Plastin-3 (LOC106603334) in Salmo salar

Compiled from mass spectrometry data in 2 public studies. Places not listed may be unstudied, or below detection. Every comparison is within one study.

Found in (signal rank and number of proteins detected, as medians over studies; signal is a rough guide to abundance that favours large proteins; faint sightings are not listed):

  skin mucus	rank 160 of 860 (1 study)
  pituitary gland	rank 1900 of 9400 (1 study)
  medulla oblongata	rank 4100 of 9100 (1 study)
  telencephalon	rank 5800 of 9700 (1 study)
  optic tectum	rank 5900 of 9400 (1 study)